## CAB39 (Calcium binding protein 39) in Felis catus

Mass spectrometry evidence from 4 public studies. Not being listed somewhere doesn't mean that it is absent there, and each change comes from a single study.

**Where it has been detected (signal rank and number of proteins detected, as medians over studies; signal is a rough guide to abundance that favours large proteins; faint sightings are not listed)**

- skeletal muscle | no. 900 of 2100 (1 study)
- renal medulla | no. 1000 of 2400 (1 study)
- blood serum | no. 840 of 1600 (1 study)
- connective tissue | no. 1200 of 1800 (1 study)
- oocytes | no. 1900 of 3200 (1 study)